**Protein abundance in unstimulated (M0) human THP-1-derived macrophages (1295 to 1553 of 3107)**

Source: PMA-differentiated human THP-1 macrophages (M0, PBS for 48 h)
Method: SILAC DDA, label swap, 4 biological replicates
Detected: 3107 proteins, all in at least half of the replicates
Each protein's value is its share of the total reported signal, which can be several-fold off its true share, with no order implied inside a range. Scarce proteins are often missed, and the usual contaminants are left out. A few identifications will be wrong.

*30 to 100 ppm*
gene_name,description
AARS2,"Alanine--tRNA ligase, mitochondrial"
ABCD1/ABCD2,ATP-binding cassette sub-family D member 1
ABHD10,"Palmitoyl-protein thioesterase ABHD10, mitochondrial"
ACIN1,Apoptotic chromatin condensation inducer in the nucleus
ACSL4,Long-chain-fatty-acid--CoA ligase 4
ADK,Adenosine kinase
AIF1,Allograft inflammatory factor 1
AIMP2,Aminoacyl tRNA synthase complex-interacting multifunctional protein 2
AIP,AH receptor-interacting protein
ANO6,Anoctamin-6
ANXA7,Annexin A7
AP3M1,AP-3 complex subunit mu-1
APBB1IP,Amyloid beta A4 precursor protein-binding family B member 1-interacting protein
APOOL,MICOS complex subunit MIC27
APPL1,DCC-interacting protein 13-alpha
ARHGAP25,Rho GTPase-activating protein 25
ARL1,ADP-ribosylation factor-like protein 1
ARPC5L,Actin-related protein 2/3 complex subunit 5-like protein
ARRB1,Beta-arrestin-1
ASPH,Aspartyl/asparaginyl beta-hydroxylase
ATOX1,Copper transport protein ATOX1
ATP6V1G1/ATP6V1G2,V-type proton ATPase subunit G 1
BAX,Apoptosis regulator BAX
BCKDHA,"2-oxoisovalerate dehydrogenase subunit alpha, mitochondrial"
BLMH,Bleomycin hydrolase
BTK,Tyrosine-protein kinase BTK
CARHSP1,Calcium-regulated heat-stable protein 1
CAST,Calpastatin
CBL/CBLB,E3 ubiquitin-protein ligase CBL
CBX5,Chromobox protein homolog 5
CCDC168,Leucine-rich repeat transmembrane protein CCDC168
CCDC47,PAT complex subunit CCDC47
CD63,CD63 antigen
CDK5RAP3,CDK5 regulatory subunit-associated protein 3
CELF2,CUGBP Elav-like family member 2
CHMP5,Charged multivesicular body protein 5
CLINT1,Clathrin interactor 1
COPS6,COP9 signalosome complex subunit 6
CREG1,Protein CREG1
CROCC,Rootletin
CSNK2A2,Casein kinase II subunit alpha'
CTSH,Pro-cathepsin H
CUL4A,Cullin-4A
DBT,"Lipoamide acyltransferase component of branched-chain alpha-keto acid dehydrogenase complex, mitochondrial"
DCXR,L-xylulose reductase
DDX21,Nucleolar RNA helicase 2
DDX3Y,ATP-dependent RNA helicase DDX3Y
DEGS1,Sphingolipid delta(4)-desaturase DES1
DERL1,Derlin-1
DNAJA3,"DnaJ homolog subfamily A member 3, mitochondrial"
DNAJC5,DnaJ homolog subfamily C member 5
DNAJC8,DnaJ homolog subfamily C member 8
DOK2,Docking protein 2
DTYMK,Thymidylate kinase
DYNC1I2,Cytoplasmic dynein 1 intermediate chain 2
DYNC1LI1,Cytoplasmic dynein 1 light intermediate chain 1
ECHDC1,Ethylmalonyl-CoA decarboxylase
EIF2B4,Translation initiation factor eIF2B subunit delta
EIF4B,Eukaryotic translation initiation factor 4B
ELMO2,Engulfment and cell motility protein 2
ENG,Endoglin
ENOPH1,Enolase-phosphatase E1
EPB41L2/EPB41L1,Band 4.1-like protein 2
ESYT2,Extended synaptotagmin-2
FCGR2A,Low affinity immunoglobulin gamma Fc region receptor II-a
FKBP15,FK506-binding protein 15
FKBP4,Peptidyl-prolyl cis-trans isomerase FKBP4
FLOT2,Flotillin-2
FUCA1,Tissue alpha-L-fucosidase
G3BP2,Ras GTPase-activating protein-binding protein 2
GBA1,Lysosomal acid glucosylceramidase
GLOD4,Glyoxalase domain-containing protein 4
GLUL,Glutamine synthetase
GLYR1,Cytokine-like nuclear factor N-PAC
GMIP,GEM-interacting protein
GNAI3,Guanine nucleotide-binding protein G(i) subunit alpha-3
GNPAT,Dihydroxyacetone phosphate acyltransferase
GOLT1B,Vesicle transport protein GOT1B
GTF2I,General transcription factor II-I
GUK1,Guanylate kinase
HCFC1,Host cell factor 1
HDHD2,Haloacid dehalogenase-like hydrolase domain-containing protein 2
HINT2,Adenosine 5'-monophosphoramidase HINT2
HK3,Hexokinase-3
HMBS,Porphobilinogen deaminase
HMGCS1,"Hydroxymethylglutaryl-CoA synthase, cytoplasmic"
HSDL2,Hydroxysteroid dehydrogenase-like protein 2
IAH1,Isoamyl acetate-hydrolyzing esterase 1 homolog
IDH3G,"Isocitrate dehydrogenase [NAD] subunit gamma, mitochondrial"
IDI1,Isopentenyl-diphosphate Delta-isomerase 1
IDO1,"Indoleamine 2,3-dioxygenase 1"
IFI35,Interferon-induced 35 kDa protein
IPO4,Importin-4
IST1,IST1 homolog
ITGA5,Integrin alpha-5
KPNA2,Importin subunit alpha-1
KPNA4,Importin subunit alpha-3
LAMP2,Lysosome-associated membrane glycoprotein 2
LAMTOR5,Ragulator complex protein LAMTOR5
LARP1/LARP1B,La-related protein 1
LEMD2,LEM domain-containing protein 2
LIG1,DNA ligase 1
LIMS1/LIMS2,LIM and senescent cell antigen-like-containing domain protein 1
LPXN,Leupaxin
LYPLAL1,Lysophospholipase-like protein 1
M6PR,Cation-dependent mannose-6-phosphate receptor
MAGT1,Dolichyl-diphosphooligosaccharide--protein glycosyltransferase subunit MAGT1
MARS1,"Methionine--tRNA ligase, cytoplasmic"
MCCC2,"Methylcrotonoyl-CoA carboxylase beta chain, mitochondrial"
MCM3,DNA replication licensing factor MCM3
MGST1,Microsomal glutathione S-transferase 1
MPP1,55 kDa erythrocyte membrane protein
MRC2,C-type mannose receptor 2
MT-CO2,Cytochrome c oxidase subunit 2
MTHFD1L,"Monofunctional C1-tetrahydrofolate synthase, mitochondrial"
MYO1G,Unconventional myosin-Ig
NAT10,RNA cytidine acetyltransferase
NCBP1,Nuclear cap-binding protein subunit 1
NDUFB5,"NADH dehydrogenase [ubiquinone] 1 beta subcomplex subunit 5, mitochondrial"
NDUFS2,"NADH dehydrogenase [ubiquinone] iron-sulfur protein 2, mitochondrial"
NDUFS3,"NADH dehydrogenase [ubiquinone] iron-sulfur protein 3, mitochondrial"
NEK9/MACROH2A2,Serine/threonine-protein kinase Nek9
NENF,Neudesin
NIT2,Omega-amidase NIT2
NME3,Nucleoside diphosphate kinase 3
NUDT5,ADP-sugar pyrophosphatase
NUP155,Nuclear pore complex protein Nup155
OAS3,2'-5'-oligoadenylate synthase 3
OGFR,Opioid growth factor receptor
OS9,Protein OS-9
OSTC,Oligosaccharyltransferase complex subunit OSTC
OXCT1/OXCT2,"Succinyl-CoA:3-ketoacid coenzyme A transferase 1, mitochondrial"
PCNA,Proliferating cell nuclear antigen
PDLIM7,PDZ and LIM domain protein 7
PFDN2,Prefoldin subunit 2
PGAM5,"Serine/threonine-protein phosphatase PGAM5, mitochondrial"
PGRMC2,Membrane-associated progesterone receptor component 2
PLAUR,Urokinase plasminogen activator surface receptor
PML,Protein PML
PNPT1,"Polyribonucleotide nucleotidyltransferase 1, mitochondrial"
PPIE,Peptidyl-prolyl cis-trans isomerase E
PPIL1,Peptidyl-prolyl cis-trans isomerase-like 1
PPM1G,Protein phosphatase 1G
PPP5C,Serine/threonine-protein phosphatase 5
PRCP,Lysosomal Pro-X carboxypeptidase
PRKCA/PRKCG,Protein kinase C alpha type
PRPF40A,Pre-mRNA-processing factor 40 homolog A
PRPS2,Ribose-phosphate pyrophosphokinase 2
PRRC1,Protein PRRC1
PRRC2C,Protein PRRC2C
PSMD5,26S proteasome non-ATPase regulatory subunit 5
PSME3,Proteasome activator complex subunit 3
PTBP3,Polypyrimidine tract-binding protein 3
PTGES2,Prostaglandin E synthase 2
PTPN11,Tyrosine-protein phosphatase non-receptor type 11
PTPRJ,Receptor-type tyrosine-protein phosphatase eta
PTRH2,"Peptidyl-tRNA hydrolase 2, mitochondrial"
PURA,Transcriptional activator protein Pur-alpha
PURB,Transcriptional regulator protein Pur-beta
RAB3GAP1,Rab3 GTPase-activating protein catalytic subunit
RAB5B,Ras-related protein Rab-5B
RAB7B,Ras-related protein Rab-7b
RAE1,mRNA export factor RAE1
RALA,Ras-related protein Ral-A
RANBP2,E3 SUMO-protein ligase RanBP2
RAP2B/RAP2A,Ras-related protein Rap-2b
RAVER1,Ribonucleoprotein PTB-binding 1
RBM39/RBM23,RNA-binding protein 39
RCC1,Regulator of chromosome condensation
RDX,Radixin
RMDN1,Regulator of microtubule dynamics protein 1
RNPS1,RNA-binding protein with serine-rich domain 1
RPF2,Ribosome production factor 2 homolog
RPLP1,Large ribosomal subunit protein P1
RPS4Y1,"Small ribosomal subunit protein eS4, Y isoform 1"
RRAGA/RRAGB,Ras-related GTP-binding protein A
RUFY1/RUFY3/RUFY2,RUN and FYVE domain-containing protein 1
SAR1B,Small COPII coat GTPase SAR1B
SEC24C,Protein transport protein Sec24C
SEC61B,Protein transport protein Sec61 subunit beta
SERPINB8,Serpin B8
SF3A2,Splicing factor 3A subunit 2
SGSH,N-sulphoglucosamine sulphohydrolase
SIRPA/SIRPB1,Tyrosine-protein phosphatase non-receptor type substrate 1
SKIC8,Superkiller complex protein 8
SKP1,S-phase kinase-associated protein 1
SLC25A22/SLC25A18,Mitochondrial glutamate carrier 1
SLIRP,"SRA stem-loop-interacting RNA-binding protein, mitochondrial"
SMAP,Small acidic protein
SMARCC2,SWI/SNF complex subunit SMARCC2
SMS,Spermine synthase
SNX1,Sorting nexin-1
SORD,Sorbitol dehydrogenase
SPAG9/MAPK8IP3,C-Jun-amino-terminal kinase-interacting protein 4
SQLE,Squalene monooxygenase
SRGAP2/SRGAP2B/SRGAP2C/…,SLIT-ROBO Rho GTPase-activating protein 2
SRRT,Serrate RNA effector molecule homolog
STIM1/STIM2,Stromal interaction molecule 1
SYNE2,Nesprin-2
SYNGR2,Synaptogyrin-2
SYPL1,Synaptophysin-like protein 1
TBCA,Tubulin-specific chaperone A
TBL2,Transducin beta-like protein 2
TCEA1/TCEA2,Transcription elongation factor A protein 1
TGFBI,Transforming growth factor-beta-induced protein ig-h3
THEMIS2,Protein THEMIS2
TIAM1,Rho guanine nucleotide exchange factor TIAM1
TIMM44,Mitochondrial import inner membrane translocase subunit TIM44
TIPRL,TIP41-like protein
TMED5,Transmembrane emp24 domain-containing protein 5
TMX3,Protein disulfide-isomerase TMX3
TNPO3,Transportin-3
TOP2B,DNA topoisomerase 2-beta
TRIM21,E3 ubiquitin-protein ligase TRIM21
TUBG1/TUBG2,Tubulin gamma-1 chain
UBE2I,SUMO-conjugating enzyme UBC9
UBE2L6,Ubiquitin/ISG15-conjugating enzyme E2 L6
UBE2M,NEDD8-conjugating enzyme Ubc12
UBE2V2,Ubiquitin-conjugating enzyme E2 variant 2
UFC1,Ubiquitin-fold modifier-conjugating enzyme 1
UPF1,Regulator of nonsense transcripts 1
USP15,Ubiquitin carboxyl-terminal hydrolase 15
VAC14,Protein VAC14 homolog
VPS13C,Intermembrane lipid transfer protein VPS13C
VPS4A/FIGNL1,Vacuolar protein sorting-associated protein 4A
WAS,Actin nucleation-promoting factor WAS
XPNPEP1,Xaa-Pro aminopeptidase 1

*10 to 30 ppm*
gene_name,description
ABCF2,ATP-binding cassette sub-family F member 2
ACOT9,"Acyl-coenzyme A thioesterase 9, mitochondrial"
BANF1,Barrier-to-autointegration factor
CHCHD3,MICOS complex subunit MIC19
CNOT1,CCR4-NOT transcription complex subunit 1
DCTN2,Dynactin subunit 2
DNPEP,Aspartyl aminopeptidase
DYNLRB1/DYNLRB2,Dynein light chain roadblock-type 1
ENSA/ARPP19,Alpha-endosulfine
HAT1,Histone acetyltransferase type B catalytic subunit
ISG15,Ubiquitin-like protein ISG15
LRP1,Prolow-density lipoprotein receptor-related protein 1
MBP,Myelin basic protein
METAP1,Methionine aminopeptidase 1
NUP133,Nuclear pore complex protein Nup133
OAS2,2'-5'-oligoadenylate synthase 2
OAT,"Ornithine aminotransferase, mitochondrial"
PCK2/PCK1,"Phosphoenolpyruvate carboxykinase [GTP], mitochondrial"
PGP,Glycerol-3-phosphate phosphatase
PPM1F,Protein phosphatase 1F
PTGR1,Prostaglandin reductase 1
RASA1,Ras GTPase-activating protein 1
RENBP,N-acylglucosamine 2-epimerase
RRAGC/RRAGD,Ras-related GTP-binding protein C
RYR3,Ryanodine receptor 3
SLAMF8,SLAM family member 8
SNW1,SNW domain-containing protein 1
SRI,Sorcin
SRP54,Signal recognition particle subunit SRP54
TMT1A,Thiol S-methyltransferase TMT1A
UFM1,Ubiquitin-fold modifier 1
ZNF207,BUB3-interacting and GLEBS motif-containing protein ZNF207